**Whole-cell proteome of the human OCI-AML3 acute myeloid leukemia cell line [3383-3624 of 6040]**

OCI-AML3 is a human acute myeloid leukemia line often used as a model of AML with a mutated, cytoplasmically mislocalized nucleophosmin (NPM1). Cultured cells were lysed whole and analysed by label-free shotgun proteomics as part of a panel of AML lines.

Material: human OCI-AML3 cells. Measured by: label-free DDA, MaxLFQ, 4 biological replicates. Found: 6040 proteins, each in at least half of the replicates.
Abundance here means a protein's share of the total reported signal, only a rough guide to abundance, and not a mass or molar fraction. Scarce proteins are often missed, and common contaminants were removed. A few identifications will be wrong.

• SDHAF2 Succinate dehydrogenase assembly factor 2, mitochondrial; 26 ppm
• EHMT2 Histone-lysine N-methyltransferase EHMT2; 26 ppm
• LRSAM1 E3 ubiquitin-protein ligase LRSAM1; 26 ppm
• PPOX Protoporphyrinogen oxidase; 26 ppm
• GSTZ1 Maleylacetoacetate isomerase; 26 ppm
• NDUFAF3 NADH dehydrogenase [ubiquinone] 1 alpha subcomplex assembly factor 3; 26 ppm
• ZGPAT Zinc finger CCCH-type with G patch domain-containing protein; 26 ppm
• SPAG5 Sperm-associated antigen 5; 26 ppm
• PAN3 PAN2-PAN3 deadenylation complex subunit PAN3; 26 ppm
• PIKFYVE 1-phosphatidylinositol 3-phosphate 5-kinase; 26 ppm
• GTPBP10 GTP-binding protein 10; 26 ppm
• SDE2 Splicing regulator SDE2; 26 ppm
• MTR Methionine synthase; 26 ppm
• OXR1 Oxidation resistance protein 1; 26 ppm
• PI4KB Phosphatidylinositol 4-kinase beta; 26 ppm
• OS9 Protein OS-9; 26 ppm
• CHD8 Chromodomain-helicase-DNA-binding protein 8; 26 ppm
• SDF4 45 kDa calcium-binding protein; 26 ppm
• ARAF Serine/threonine-protein kinase A-Raf; 26 ppm
• RPAP1 RNA polymerase II-associated protein 1; 26 ppm
• THTPA Thiamine-triphosphatase; 26 ppm
• RIPK1 Receptor-interacting serine/threonine-protein kinase 1; 26 ppm
• CCS Copper chaperone for superoxide dismutase; 26 ppm
• KTI12 Protein KTI12 homolog; 26 ppm
• GINS4 DNA replication complex GINS protein SLD5; 26 ppm
• POLR2J/POLR2J2/POLR2J3 DNA-directed RNA polymerase II subunit RPB11-a; 26 ppm
• PSEN1 Presenilin-1; 26 ppm
• KGD4 Alpha-ketoglutarate dehydrogenase component 4; 26 ppm
• ZMAT2 Zinc finger matrin-type protein 2; 26 ppm
• ATP8B4 Probable phospholipid-transporting ATPase IM; 26 ppm
• HDAC4 Histone deacetylase 4; 26 ppm
• DHRS4 Dehydrogenase/reductase SDR family member 4; 26 ppm
• COMMD5 COMM domain-containing protein 5; 26 ppm
• NXN Nucleoredoxin; 26 ppm
• CEBPB CCAAT/enhancer-binding protein beta; 26 ppm
• LARP4 La-related protein 4; 26 ppm
• UNC93B1 Protein unc-93 homolog B1; 26 ppm
• POGLUT3 Protein O-glucosyltransferase 3; 26 ppm
• PTMS Parathymosin; 26 ppm
• PSMG2 Proteasome assembly chaperone 2; 26 ppm
• XPNPEP3 Xaa-Pro aminopeptidase 3; 26 ppm
• VPS51 Vacuolar protein sorting-associated protein 51 homolog; 26 ppm
• GUK1 Guanylate kinase; 26 ppm
• C8orf33 UPF0488 protein C8orf33; 26 ppm
• LYRM7 Complex III assembly factor LYRM7; 26 ppm
• MIF4GD MIF4G domain-containing protein; 26 ppm
• CYB5A Cytochrome b5; 26 ppm
• LANCL2 LanC-like protein 2; 26 ppm
• SIRPB1 Signal-regulatory protein beta-1; 26 ppm
• FBXO4 F-box only protein 4; 26 ppm
• MRPL23 Large ribosomal subunit protein uL23m; 26 ppm
• EXOC8 Exocyst complex component 8; 26 ppm
• GPN1 GPN-loop GTPase 1; 25 ppm
• PINX1 PIN2/TERF1-interacting telomerase inhibitor 1; 25 ppm
• NOL10 Nucleolar protein 10; 25 ppm
• TMEM165 Putative divalent cation/proton antiporter TMEM165; 25 ppm
• MAK16 Protein MAK16 homolog; 25 ppm
• PIGK GPI-anchor transamidase; 25 ppm
• OSBPL3 Oxysterol-binding protein-related protein 3; 25 ppm, seen in 3 of 4
• MAPK3 Mitogen-activated protein kinase 3; 25 ppm
• AAR2 Protein AAR2 homolog; 25 ppm
• VAC14 Protein VAC14 homolog; 25 ppm
• SRFBP1 Serum response factor-binding protein 1; 25 ppm
• UBE2G1 Ubiquitin-conjugating enzyme E2 G1; 25 ppm
• UTP11 Probable U3 small nucleolar RNA-associated protein 11; 25 ppm
• UBE2G2 Ubiquitin-conjugating enzyme E2 G2; 25 ppm
• DDX28 Probable ATP-dependent RNA helicase DDX28; 25 ppm
• SPCS1 Signal peptidase complex subunit 1; 25 ppm
• RHOT1 Mitochondrial Rho GTPase 1; 25 ppm
• LPP Lipoma-preferred partner; 25 ppm
• COMMD4 COMM domain-containing protein 4; 25 ppm
• FAM98A Protein FAM98A; 25 ppm
• PSMF1 Proteasome inhibitor PI31 subunit; 25 ppm
• NCBP2 Nuclear cap-binding protein subunit 2; 25 ppm
• GALM Galactose mutarotase; 25 ppm
• FAR1 Fatty acyl-CoA reductase 1; 25 ppm
• HEBP1 Heme-binding protein 1; 25 ppm
• CYBC1 Cytochrome b-245 chaperone 1; 25 ppm
• ARL3 ADP-ribosylation factor-like protein 3; 25 ppm
• BLTP3B Bridge-like lipid transfer protein family member 3B; 25 ppm
• CFDP1 Craniofacial development protein 1; 25 ppm
• RIOX2 Ribosomal oxygenase 2; 25 ppm
• IRAG2 Inositol 1,4,5-triphosphate receptor associated 2; 25 ppm
• NUDT19 Acyl-coenzyme A diphosphatase NUDT19; 25 ppm
• PPP6R2 Serine/threonine-protein phosphatase 6 regulatory subunit 2; 25 ppm
• PCCB Propionyl-CoA carboxylase beta chain, mitochondrial; 25 ppm
• Mgu Uroporphyrinogen-III synthase; 25 ppm
• GMDS GDP-mannose 4,6 dehydratase; 25 ppm
• ANAPC2 Anaphase-promoting complex subunit 2; 25 ppm
• HPF1 Histone PARylation factor 1; 25 ppm
• SNUPN Snurportin-1; 25 ppm
• FBXO30 F-box only protein 30; 25 ppm
• MECR Enoyl-[acyl-carrier-protein] reductase, mitochondrial; 25 ppm
• HTATIP2 Protein HTATIP2; 25 ppm
• PTTG1IP Pituitary tumor-transforming gene 1 protein-interacting protein; 25 ppm
• MT-ND5 NADH-ubiquinone oxidoreductase chain 5; 25 ppm
• CHMP6 Charged multivesicular body protein 6; 25 ppm
• TOM1 Target of Myb1 membrane trafficking protein; 25 ppm
• CHTF18 Chromosome transmission fidelity protein 18 homolog; 25 ppm
• PPP4R3B Serine/threonine-protein phosphatase 4 regulatory subunit 3B; 25 ppm
• FCGR1A/FCGR1BP High affinity immunoglobulin gamma Fc receptor I; 25 ppm
• STX8 Syntaxin-8; 25 ppm
• TMEM87A Transmembrane protein 87A; 25 ppm
• DDX55 ATP-dependent RNA helicase DDX55; 24 ppm
• UBE2T Ubiquitin-conjugating enzyme E2 T; 24 ppm
• NUDT9 ADP-ribose pyrophosphatase, mitochondrial; 24 ppm
• AAGAB Alpha- and gamma-adaptin-binding protein p34; 24 ppm
• SYAP1 Synapse-associated protein 1; 24 ppm
• DERL1 Derlin-1; 24 ppm
• TAB1 TGF-beta-activated kinase 1 and MAP3K7-binding protein 1; 24 ppm
• WDR37 WD repeat-containing protein 37; 24 ppm
• FASTKD2 FAST kinase domain-containing protein 2, mitochondrial; 24 ppm
• NUF2 Kinetochore protein Nuf2; 24 ppm
• STEAP3 Metalloreductase STEAP3; 24 ppm
• INTS6 Integrator complex subunit 6; 24 ppm
• SETD1A Histone-lysine N-methyltransferase SETD1A; 24 ppm
• RGS18 Regulator of G-protein signaling 18; 24 ppm
• DTD1 D-aminoacyl-tRNA deacylase 1; 24 ppm
• HARS2 Histidine--tRNA ligase, mitochondrial; 24 ppm
• MAP3K7 Mitogen-activated protein kinase kinase kinase 7; 24 ppm
• FIBP Acidic fibroblast growth factor intracellular-binding protein; 24 ppm
• HDDC3 Guanosine-3',5'-bis(diphosphate) 3'-pyrophosphohydrolase MESH1; 24 ppm
• RASA3 Ras GTPase-activating protein 3; 24 ppm
• EIF4EBP2 Eukaryotic translation initiation factor 4E-binding protein 2; 24 ppm
• MRPS35 Small ribosomal subunit protein mS35; 24 ppm
• EHBP1L1 EH domain-binding protein 1-like protein 1; 24 ppm
• VTI1B Vesicle transport through interaction with t-SNAREs homolog 1B; 24 ppm
• EMSY BRCA2-interacting transcriptional repressor EMSY; 24 ppm
• PIR Pirin; 24 ppm
• NADSYN1 Glutamine-dependent NAD(+) synthetase; 24 ppm
• ABCB7 Iron-sulfur clusters transporter ABCB7, mitochondrial; 24 ppm
• VKORC1 Vitamin K epoxide reductase complex subunit 1; 24 ppm, seen in 3 of 4
• CPSF4 Cleavage and polyadenylation specificity factor subunit 4; 24 ppm
• NUDT2 Bis(5'-nucleosyl)-tetraphosphatase [asymmetrical]; 24 ppm
• PRPSAP1 Phosphoribosyl pyrophosphate synthase-associated protein 1; 24 ppm
• ARMC10 Armadillo repeat-containing protein 10; 24 ppm
• DLGAP4 Disks large-associated protein 4; 24 ppm
• IMP3 U3 small nucleolar ribonucleoprotein protein IMP3; 24 ppm
• ZNF281 Zinc finger protein 281; 24 ppm
• DMAP1 DNA methyltransferase 1-associated protein 1; 24 ppm
• DDX31 ATP-dependent DNA helicase DDX31; 24 ppm
• DOP1B Protein DOP1B; 24 ppm
• SLU7 Pre-mRNA-splicing factor SLU7; 24 ppm
• ACOT9 Acyl-coenzyme A thioesterase 9, mitochondrial; 24 ppm
• IL17RA Interleukin-17 receptor A; 24 ppm
• FAM91A1 Protein FAM91A1; 24 ppm
• DPH5 Diphthine methyl ester synthase; 24 ppm
• OGA Protein O-GlcNAcase; 24 ppm
• FOXRED1 FAD-dependent oxidoreductase domain-containing protein 1; 24 ppm
• CISD1 CDGSH iron-sulfur domain-containing protein 1; 24 ppm
• ALOX5AP Arachidonate 5-lipoxygenase-activating protein; 24 ppm
• STAT2 Signal transducer and activator of transcription 2; 24 ppm
• TMEM11 Transmembrane protein 11, mitochondrial; 24 ppm
• UBE2A Ubiquitin-conjugating enzyme E2 A; 24 ppm
• HAX1 HCLS1-associated protein X-1; 24 ppm
• INTS2 Integrator complex subunit 2; 24 ppm
• PLPPR3 Phospholipid phosphatase-related protein type 3; 24 ppm
• NDUFB3 NADH dehydrogenase [ubiquinone] 1 beta subcomplex subunit 3; 24 ppm
• KNOP1 Lysine-rich nucleolar protein 1; 24 ppm
• PRPF39 Pre-mRNA-processing factor 39; 23 ppm
• MRPL40 Large ribosomal subunit protein mL40; 23 ppm
• RALGAPB Ral GTPase-activating protein subunit beta; 23 ppm
• CDC16 Cell division cycle protein 16 homolog; 23 ppm
• METTL26 Methyltransferase-like 26; 23 ppm
• NSUN4 5-cytosine rRNA methyltransferase NSUN4; 23 ppm
• UGDH UDP-glucose 6-dehydrogenase; 23 ppm
• SLC33A1 Acetyl-coenzyme A transporter 1; 23 ppm, seen in 3 of 4
• TBC1D9B TBC1 domain family member 9B; 23 ppm
• QTRT1 Queuine tRNA-ribosyltransferase catalytic subunit 1; 23 ppm
• BAG3 BAG family molecular chaperone regulator 3; 23 ppm
• NOTCH1 Neurogenic locus notch homolog protein 1; 23 ppm
• IRAK4 Interleukin-1 receptor-associated kinase 4; 23 ppm
• CCM2 Cerebral cavernous malformations 2 protein; 23 ppm
• F5H0B0; 23 ppm
• KDSR 3-ketodihydrosphingosine reductase; 23 ppm
• INTS14 Integrator complex subunit 14; 23 ppm
• GPSM3 G-protein-signaling modulator 3; 23 ppm
• NCS1 Neuronal calcium sensor 1; 23 ppm
• THNSL1 Threonine synthase-like 1; 23 ppm
• CNOT11 CCR4-NOT transcription complex subunit 11; 23 ppm
• TEX2 Testis-expressed protein 2; 23 ppm
• KIF14 Kinesin-like protein KIF14; 23 ppm
• MRPS6 Small ribosomal subunit protein bS6m; 23 ppm
• UBR2 E3 ubiquitin-protein ligase UBR2; 23 ppm
• DGLUCY D-glutamate cyclase, mitochondrial; 23 ppm
• LGALS12 Galectin-12; 23 ppm
• L3MBTL2 Lethal(3)malignant brain tumor-like protein 2; 23 ppm
• LIPA Lysosomal acid lipase/cholesteryl ester hydrolase; 23 ppm
• GAMT Guanidinoacetate N-methyltransferase; 23 ppm
• RSBN1L Lysine-specific demethylase RSBN1L; 23 ppm
• FNBP4 Formin-binding protein 4; 23 ppm
• NIBAN2 Protein Niban 2; 23 ppm
• SLBP Histone RNA hairpin-binding protein; 23 ppm
• SZRD1 SUZ RNA-binding domain-containing; 23 ppm
• TAP2 Antigen peptide transporter 2; 23 ppm
• VPS53 Vacuolar protein sorting-associated protein 53 homolog; 23 ppm
• COMMD8 COMM domain-containing protein 8; 23 ppm
• FBXO22 F-box only protein 22; 23 ppm
• NHLRC2 NHL repeat-containing protein 2; 23 ppm
• VPS13A Intermembrane lipid transfer protein VPS13A; 23 ppm
• ARRDC1 Arrestin domain-containing protein 1; 23 ppm
• SKAP2 Src kinase-associated phosphoprotein 2; 23 ppm
• VKORC1L1 Vitamin K epoxide reductase complex subunit 1-like protein 1; 23 ppm
• MRPL20 Large ribosomal subunit protein bL20m; 23 ppm
• SRPK2 SRSF protein kinase 2; 23 ppm
• FADD FAS-associated death domain protein; 23 ppm
• MAPRE2 Microtubule-associated protein RP/EB family member 2; 23 ppm
• PHF10 PHD finger protein 10; 23 ppm
• RAB11B Ras-related protein Rab-11B; 23 ppm
• CDA Cytidine deaminase; 23 ppm
• TRMT61A tRNA (adenine(58)-N(1))-methyltransferase catalytic subunit TRMT61A; 23 ppm
• IBA57 Iron-sulfur cluster assembly factor IBA57, mitochondrial; 23 ppm
• SMARCAD1 SWI/SNF-related matrix-associated actin-dependent regulator of chromatin subfamily A containing DEAD/H box 1; 23 ppm
• MRPS15 Small ribosomal subunit protein uS15m; 23 ppm
• WBP2 WW domain-binding protein 2; 23 ppm
• IFT27 Intraflagellar transport protein 27 homolog; 23 ppm
• NME3 Nucleoside diphosphate kinase 3; 23 ppm
• RNF181 E3 ubiquitin-protein ligase RNF181; 23 ppm
• REEP4 Receptor expression-enhancing protein 4; 23 ppm
• CD276 CD276 antigen; 23 ppm
• PIAS1 E3 SUMO-protein ligase PIAS1; 23 ppm
• PPIL2 RING-type E3 ubiquitin-protein ligase PPIL2; 23 ppm
• KMT2D Histone-lysine N-methyltransferase 2D; 23 ppm
• TAF6 Transcription initiation factor TFIID subunit 6; 23 ppm
• INPP4B Inositol polyphosphate 4-phosphatase type II; 23 ppm
• GPAA1 GPI-anchor transamidase component GPAA1; 23 ppm
• PANK4 4'-phosphopantetheine phosphatase; 23 ppm
• WASH3P/WASH2P/WASHC1 Putative WAS protein family homolog 3; 23 ppm
• MAP2K7 Dual specificity mitogen-activated protein kinase kinase 7; 23 ppm
• STK38 Serine/threonine-protein kinase 38; 22 ppm
• NGDN Neuroguidin; 22 ppm
• BLOC1S5 Biogenesis of lysosome-related organelles complex 1 subunit 5; 22 ppm
• CHCHD5 Coiled-coil-helix-coiled-coil-helix domain-containing protein 5; 22 ppm
• POLR2D DNA-directed RNA polymerase II subunit RPB4; 22 ppm
• APIP Methylthioribulose-1-phosphate dehydratase; 22 ppm
• SIRT2 NAD-dependent protein deacetylase sirtuin-2; 22 ppm
• ERCC5 DNA excision repair protein ERCC-5; 22 ppm
• DCTN4 Dynactin subunit 4; 22 ppm
• EIF4E2 Eukaryotic translation initiation factor 4E type 2; 22 ppm
• ABCD1 ATP-binding cassette sub-family D member 1; 22 ppm
• LIMD2 LIM domain-containing protein 2; 22 ppm
• AKAP13 A-kinase anchor protein 13; 22 ppm